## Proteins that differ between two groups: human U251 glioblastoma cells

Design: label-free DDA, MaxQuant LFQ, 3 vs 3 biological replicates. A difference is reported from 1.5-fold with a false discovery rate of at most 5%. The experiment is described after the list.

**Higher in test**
Symbol,Accession,Description,Fold change,Replicates agreeing
VCAM1,P19320,Vascular cell adhesion protein 1,5.5x,3/3
CKB,P12277,Creatine kinase B-type,5x,3/3
CRYAB,P02511,Alpha-crystallin B chain,4.4x,3/3
H1-2,P16403,Histone H1.2,3.9x,2/2
COL14A1,Q05707,Collagen alpha-1(XIV) chain,3.3x,3/3
GLDN,Q6ZMI3,Gliomedin,3.2x,3/3
PLXNB3,Q9ULL4,Plexin-B3,3.2x,3/3
FRZB,Q92765,Secreted frizzled-related protein 3,3.1x,3/3
LDLR,P01130,Low-density lipoprotein receptor,3.1x,3/3
H1-10,Q92522,Histone H1.10,3x,3/3
NUDT4B/NUDT4,A0A024RBG1,Diphosphoinositol polyphosphate phosphohydrolase NUDT4B,2.9x,3/3
GPNMB,Q14956,Transmembrane glycoprotein NMB,2.8x,3/3
RDH10,Q8IZV5,Retinol dehydrogenase 10,2.7x,3/3
GALNT17,Q6IS24,Polypeptide N-acetylgalactosaminyltransferase 17,2.6x,3/3
FANCD2,Q9BXW9,Fanconi anemia group D2 protein,2.5x,3/3
ARID5B,Q14865,AT-rich interactive domain-containing protein 5B,2.4x,2/2
LSAMP,Q13449,Limbic system-associated membrane protein,2.4x,3/3
AAMDC,Q9H7C9,Mth938 domain-containing protein,2.4x,3/3
H2BC21/H2BC3/H2BC17/…,Q16778,Histone H2B type 2-E,2.3x,2/2
ASRGL1,Q7L266,Isoaspartyl peptidase/L-asparaginase,2.2x,3/3
CIT,O14578,Citron Rho-interacting kinase,2.2x,3/3
CLK3,P49761,Dual specificity protein kinase CLK3,2.1x,3/3
ATAD2,Q6PL18,ATPase family AAA domain-containing protein 2,2.1x,3/3
ITGA6,P23229,Integrin alpha-6,2.1x,3/3
TFAP2C,Q92754,Transcription factor AP-2 gamma,2.1x,3/3
NUDT1,P36639,Oxidized purine nucleoside triphosphate hydrolase,2x,3/3
PRUNE2,Q8WUY3,Protein prune homolog 2,2x,3/3
GPM6A,P51674,Neuronal membrane glycoprotein M6-a,2x,3/3
POU3F2,P20265,"POU domain, class 3, transcription factor 2",2x,3/3
CAPS,Q13938,Calcyphosin,1.9x,3/3
DDB2,Q92466,DNA damage-binding protein 2,1.9x,3/3
LHPP,Q9H008,Phospholysine phosphohistidine inorganic pyrophosphate phosphatase,1.9x,3/3
LPIN1,Q14693,Phosphatidate phosphatase LPIN1,1.9x,3/3
SOX2,P48431,Transcription factor SOX-2,1.9x,3/3
DDR1,Q08345,Epithelial discoidin domain-containing receptor 1,1.9x,3/3
EFHD1,Q9BUP0,EF-hand domain-containing protein D1,1.8x,3/3
HRAS,P01112,GTPase HRas,1.8x,3/3
ERF,P50548,ETS domain-containing transcription factor ERF,1.8x,3/3
PTS,Q03393,6-pyruvoyl tetrahydrobiopterin synthase,1.8x,3/3
ITM2B,Q9Y287,Integral membrane protein 2B,1.8x,3/3
CCM2,Q9BSQ5,Cerebral cavernous malformations 2 protein,1.8x,3/3
PCDH20,Q8N6Y1,Protocadherin-20,1.8x,3/3
DKK1,O94907,Dickkopf-related protein 1,1.8x,3/3
CETN2,P41208,Centrin-2,1.8x,3/3
CIC,Q96RK0,Protein capicua homolog,1.8x,3/3
IRF5,Q13568,Interferon regulatory factor 5,1.7x,3/3
DHCR24,Q15392,Delta(24)-sterol reductase,1.7x,3/3
TMOD2,Q9NZR1,Tropomodulin-2,1.7x,3/3
EIF4EBP2,Q13542,Eukaryotic translation initiation factor 4E-binding protein 2,1.7x,3/3
SBF1,O95248,Myotubularin-related protein 5,1.7x,3/3
GNG10/DNAJC25,P50151,Guanine nucleotide-binding protein G(I)/G(S)/G(O) subunit gamma-10,1.7x,3/3
CGGBP1,Q9UFW8,CGG triplet repeat-binding protein 1,1.7x,3/3
STARD3NL,O95772,STARD3 N-terminal-like protein,1.7x,3/3
NUSAP1,Q9BXS6,Nucleolar and spindle-associated protein 1,1.7x,3/3
DCXR,Q7Z4W1,L-xylulose reductase,1.6x,3/3
CENPF,P49454,Centromere protein F,1.6x,3/3
CBX3,Q13185,Chromobox protein homolog 3,1.6x,3/3
ACSF2,Q96CM8,"Medium-chain acyl-CoA ligase ACSF2, mitochondrial",1.6x,3/3
GINS3,Q9BRX5,DNA replication complex GINS protein PSF3,1.6x,3/3
H1-5,P16401,Histone H1.5,1.6x,3/3
TSPAN3,O60637,Tetraspanin-3,1.6x,3/3
AIF1L,Q9BQI0,Allograft inflammatory factor 1-like,1.6x,3/3
TPP1,O14773,Tripeptidyl-peptidase 1,1.6x,3/3
HEATR6,Q6AI08,HEAT repeat-containing protein 6,1.6x,3/3
CRIP2,P52943,Cysteine-rich protein 2,1.6x,3/3
ANKRD50,Q9ULJ7,Ankyrin repeat domain-containing protein 50,1.6x,3/3
SLC38A3,Q99624,Sodium-coupled neutral amino acid transporter 3,1.6x,3/3
DIP2B,Q9P265,Disco-interacting protein 2 homolog B,1.6x,3/3
SPNS1,Q9H2V7,Protein spinster homolog 1,1.6x,3/3
SIPA1L1,O43166,Signal-induced proliferation-associated 1-like protein 1,1.6x,3/3
LMCD1,Q9NZU5,LIM and cysteine-rich domains protein 1,1.6x,3/3
PCDHGC3,Q9UN70,Protocadherin gamma-C3,1.6x,3/3
PTPRB,P23467,Receptor-type tyrosine-protein phosphatase beta,1.6x,3/3
PDGFRA,P16234,Platelet-derived growth factor receptor alpha,1.6x,3/3
ARHGEF6,Q15052,Rho guanine nucleotide exchange factor 6,1.6x,3/3
PDCD4,Q53EL6,Programmed cell death protein 4,1.5x,3/3
CNPY3,Q9BT09,Protein canopy homolog 3,1.5x,3/3
PAFAH1B3,Q15102,Platelet-activating factor acetylhydrolase IB subunit alpha1,1.5x,3/3
SYNM,O15061,Synemin,1.5x,3/3
ADGRG1,Q9Y653,Adhesion G-protein coupled receptor G1,1.5x,3/3
DPYSL2,Q16555,Dihydropyrimidinase-related protein 2,1.5x,3/3
SRSF9,Q13242,Serine/arginine-rich splicing factor 9,1.5x,3/3
H1-3,P16402,Histone H1.3,1.5x,3/3
NCAPH2,Q6IBW4,Condensin-2 complex subunit H2,1.5x,3/3
STUB1,Q9UNE7,E3 ubiquitin-protein ligase CHIP,1.5x,3/3
GPM6B,Q13491,Neuronal membrane glycoprotein M6-b,1.5x,3/3
SIRPA/SIRPB1,P78324,Tyrosine-protein phosphatase non-receptor type substrate 1,1.5x,3/3
PRKD1,Q15139,Serine/threonine-protein kinase D1,1.5x,3/3
RER1,O15258,Protein RER1,1.5x,3/3
CBX5,P45973,Chromobox protein homolog 5,1.5x,3/3
CNTNAP1,P78357,Contactin-associated protein 1,1.5x,3/3
GINS4,Q9BRT9,DNA replication complex GINS protein SLD5,1.5x,3/3
ACADSB,P45954,"Short/branched chain specific acyl-CoA dehydrogenase, mitochondrial",1.5x,3/3
CPQ,Q9Y646,Carboxypeptidase Q,1.5x,3/3
VEZF1,Q14119,Vascular endothelial zinc finger 1,1.5x,3/3
DAG1,Q14118,Dystroglycan 1,1.5x,3/3
NSL1,Q96IY1,Kinetochore-associated protein NSL1 homolog,1.5x,3/3
PDZRN3,Q9UPQ7,E3 ubiquitin-protein ligase PDZRN3,1.5x,3/3
BICD1,Q96G01,Protein bicaudal D homolog 1,1.5x,3/3

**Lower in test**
Symbol,Accession,Name,Fold change,Replicates agreeing
PTPRF,P10586,Receptor-type tyrosine-protein phosphatase F,3.7x,3/3
SPR,P35270,Sepiapterin reductase,3.3x,3/3
PXDN,Q92626,Peroxidasin homolog,3.3x,3/3
ITGB3,P05106,Integrin beta-3,3x,3/3
ARHGAP29,Q52LW3,Rho GTPase-activating protein 29,2.8x,3/3
RARS2,Q5T160,"Probable arginine--tRNA ligase, mitochondrial",2.7x,3/3
PLOD2,O00469,"Procollagen-lysine,2-oxoglutarate 5-dioxygenase 2",2.7x,3/3
SERPINE1,P05121,Plasminogen activator inhibitor 1,2.7x,3/3
PLAU,P00749,Urokinase-type plasminogen activator,2.7x,3/3
EPHB2,P29323,Ephrin type-B receptor 2,2.5x,3/3
NNMT,P40261,Nicotinamide N-methyltransferase,2.5x,3/3
SYNJ2,O15056,Synaptojanin-2,2.4x,3/3
ABI3BP,Q7Z7G0,Target of Nesh-SH3,2.3x,3/3
ALDH1A3,P47895,Retinaldehyde dehydrogenase 3,2.3x,3/3
FPGS,Q05932,"Folylpolyglutamate synthase, mitochondrial",2.3x,3/3
CCN2,P29279,CCN family member 2,2.2x,3/3
SLC39A14,Q15043,Metal cation symporter ZIP14,2.2x,3/3
TENM2,Q9NT68,Teneurin-2,2.1x,3/3
HMMR,O75330,Hyaluronan mediated motility receptor,2.1x,2/2
PLAUR,Q03405,Urokinase plasminogen activator surface receptor,2.1x,2/2
GFPT2,O94808,Glutamine--fructose-6-phosphate aminotransferase [isomerizing] 2,2.1x,3/3
BCAM,P50895,Basal cell adhesion molecule,2.1x,3/3
BCAR3,O75815,Breast cancer anti-estrogen resistance protein 3,2x,2/2
SLC2A1,P11166,"Solute carrier family 2, facilitated glucose transporter member 1",2x,3/3
PVR,P15151,Poliovirus receptor,1.9x,3/3
NECTIN3,Q9NQS3,Nectin-3,1.9x,2/2
PTPRZ1,P23471,Receptor-type tyrosine-protein phosphatase zeta,1.9x,2/2
SQSTM1,Q13501,Sequestosome-1,1.9x,3/3
MET,P08581,Hepatocyte growth factor receptor,1.9x,3/3
NEXN,Q0ZGT2,Nexilin,1.9x,3/3
L3HYPDH,Q96EM0,Trans-3-hydroxy-L-proline dehydratase,1.9x,3/3
ITGB5,P18084,Integrin beta-5,1.9x,3/3
POLR1G,O15446,DNA-directed RNA polymerase I subunit RPA34,1.9x,3/3
PFKFB4,Q16877,"6-phosphofructo-2-kinase/fructose-2,6-bisphosphatase 4",1.8x,3/3
SYNPO,Q8N3V7,Synaptopodin,1.8x,3/3
TRMT1,Q9NXH9,tRNA (guanine(26)-N(2))-dimethyltransferase,1.8x,3/3
COL6A1,P12109,Collagen alpha-1(VI) chain,1.8x,3/3
CYTH3/CYTH2,O43739,Cytohesin-3,1.8x,3/3
FXYD5,Q96DB9,FXYD domain-containing ion transport regulator 5,1.8x,3/3
RASA1,P20936,Ras GTPase-activating protein 1,1.8x,3/3
TFB1M,Q8WVM0,"Dimethyladenosine transferase 1, mitochondrial",1.8x,3/3
MYBBP1A,Q9BQG0,Myb-binding protein 1A,1.8x,3/3
DPH1,Q9BZG8,2-(3-amino-3-carboxypropyl)histidine synthase subunit 1,1.8x,3/3
TGFBI,Q15582,Transforming growth factor-beta-induced protein ig-h3,1.8x,3/3
EGLN1,Q9GZT9,Egl nine homolog 1,1.8x,3/3
GLIPR1,P48060,Glioma pathogenesis-related protein 1,1.8x,3/3
THBS1,P07996,Thrombospondin-1,1.7x,3/3
UAP1,Q16222,UDP-N-acetylhexosamine pyrophosphorylase,1.7x,3/3
TNS3,Q68CZ2,Tensin-3,1.7x,3/3
PPP1R13L,Q8WUF5,RelA-associated inhibitor,1.7x,3/3
DCLK1,O15075,Serine/threonine-protein kinase DCLK1,1.7x,3/3
PDE1C,Q14123,"Dual specificity calcium/calmodulin-dependent 3',5'-cyclic nucleotide phosphodiesterase 1C",1.7x,3/3
TNFAIP2,Q03169,Tumor necrosis factor alpha-induced protein 2,1.7x,3/3
ANKRD52,Q8NB46,Serine/threonine-protein phosphatase 6 regulatory ankyrin repeat subunit C,1.7x,2/2
FBLIM1,Q8WUP2,Filamin-binding LIM protein 1,1.7x,3/3
PDF,Q9HBH1,"Peptide deformylase, mitochondrial",1.7x,3/3
CCN1,O00622,CCN family member 1,1.7x,3/3
EFHD2,Q96C19,EF-hand domain-containing protein D2,1.7x,3/3
SDC1,P18827,Syndecan-1,1.7x,3/3
NCOR2,Q9Y618,Nuclear receptor corepressor 2,1.7x,3/3
SEMA3A,Q14563,Semaphorin-3A,1.7x,3/3
TPM2,P07951,Tropomyosin beta chain,1.7x,3/3
LIMA1,Q9UHB6,LIM domain and actin-binding protein 1,1.7x,3/3
NSMAF,Q92636,Protein FAN,1.7x,3/3
ECE1,P42892,Endothelin-converting enzyme 1,1.7x,3/3
GBP1,P32455,Guanylate-binding protein 1,1.7x,3/3
ZYX,Q15942,Zyxin,1.7x,3/3
POFUT2,Q9Y2G5,GDP-fucose protein O-fucosyltransferase 2,1.7x,3/3
SLC1A3,P43003,Excitatory amino acid transporter 1,1.7x,3/3
MAPRE2,Q15555,Microtubule-associated protein RP/EB family member 2,1.7x,3/3
IL18,Q14116,Interleukin-18,1.6x,3/3
FUCA2,Q9BTY2,Plasma alpha-L-fucosidase,1.6x,3/3
RPL37A,P61513,Large ribosomal subunit protein eL43,1.6x,3/3
CAV1,Q03135,Caveolin-1,1.6x,3/3
CD82,P27701,CD82 antigen,1.6x,3/3
FUT8,Q9BYC5,"Alpha-(1,6)-fucosyltransferase",1.6x,3/3
CASP4,P49662,Caspase-4,1.6x,3/3
CTDP1,Q9Y5B0,RNA polymerase II subunit A C-terminal domain phosphatase,1.6x,2/2
FAM162A,Q96A26,Protein FAM162A,1.6x,3/3
PDK1,Q15118,"[Pyruvate dehydrogenase (acetyl-transferring)] kinase isozyme 1, mitochondrial",1.6x,3/3
CRIM1,Q9NZV1,Cysteine-rich motor neuron 1 protein,1.6x,3/3
CD274,Q9NZQ7,Programmed cell death 1 ligand 1,1.6x,3/3
CA9,Q16790,Carbonic anhydrase 9,1.6x,3/3
BCAT1,P54687,"Branched-chain-amino-acid aminotransferase, cytosolic",1.6x,3/3
EXT2,Q93063,Exostosin-2,1.6x,3/3
SLIT2,O94813,Slit homolog 2 protein,1.6x,3/3
MRPL27,Q9P0M9,Large ribosomal subunit protein bL27m,1.6x,2/2
TRIM65,Q6PJ69,E3 ubiquitin-protein ligase TRIM65,1.6x,3/3
MTMR1,Q13613,Phosphatidylinositol-3-phosphate phosphatase MTMR1,1.6x,3/3
NAA25,Q14CX7,"N-alpha-acetyltransferase 25, NatB auxiliary subunit",1.6x,3/3
DCBLD2,Q96PD2,"Discoidin, CUB and LCCL domain-containing protein 2",1.6x,3/3
FLNB,O75369,Filamin-B,1.6x,3/3
FNDC3B,Q53EP0,Fibronectin type III domain-containing protein 3B,1.6x,3/3
NMT2,O60551,Glycylpeptide N-tetradecanoyltransferase 2,1.6x,3/3
ASNS,P08243,Asparagine synthetase [glutamine-hydrolyzing],1.6x,3/3
GBP5,Q96PP8,Guanylate-binding protein 5,1.6x,3/3
RPL35,P42766,Large ribosomal subunit protein uL29,1.6x,3/3
CNN2,Q99439,Calponin-2,1.6x,3/3
CGNL1,Q0VF96,Cingulin-like protein 1,1.6x,3/3
AFAP1,Q8N556,Actin filament-associated protein 1,1.5x,3/3
VCAN,P13611,Versican core protein,1.5x,3/3
ADSS2,P30520,Adenylosuccinate synthetase isozyme 2,1.5x,3/3
BUD23,O43709,18S rRNA (guanine-N(7))-methyltransferase,1.5x,3/3
FASTKD2,Q9NYY8,"FAST kinase domain-containing protein 2, mitochondrial",1.5x,3/3
PTRH2,Q9Y3E5,"Peptidyl-tRNA hydrolase 2, mitochondrial",1.5x,3/3
SLC7A5,Q01650,Large neutral amino acids transporter small subunit 1,1.5x,3/3
TBCD,Q9BTW9,Tubulin-specific chaperone D,1.5x,3/3
AK4,P27144,"Adenylate kinase 4, mitochondrial",1.5x,3/3
EPDR1,Q9UM22,Mammalian ependymin-related protein 1,1.5x,3/3
NRP1,O14786,Neuropilin-1,1.5x,3/3
CALD1,Q05682,Caldesmon,1.5x,3/3
EPHA2,P29317,Ephrin type-A receptor 2,1.5x,3/3
FNDC3A,Q9Y2H6,Fibronectin type-III domain-containing protein 3A,1.5x,3/3
UTP15,Q8TED0,U3 small nucleolar RNA-associated protein 15 homolog,1.5x,3/3
CDK6,Q00534,Cyclin-dependent kinase 6,1.5x,3/3
NDRG1,Q92597,Protein NDRG1,1.5x,3/3
PTPRJ,Q12913,Receptor-type tyrosine-protein phosphatase eta,1.5x,3/3
NOA1,Q8NC60,Nitric oxide-associated protein 1,1.5x,3/3
SDAD1,Q9NVU7,Protein SDA1 homolog,1.5x,3/3
TRIO,O75962,Triple functional domain protein,1.5x,3/3

What differed: 10 µM L41 (72 h) vs untreated. Leucettine 41 (L41) inhibits the kinase DYRK1A, and at 10 µM it may also inhibit related kinases. U251 glioblastoma cells were treated for 72 h and compared with untreated cells by label-free whole-cell proteomics.

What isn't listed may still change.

Brain-type creatine kinase, alpha-crystallin B and neural proteins such as POU3F2, GPM6A and LSAMP rise. The plasminogen-activator system (SERPINE1, PLAU, PLAUR) and integrin beta-3 fall.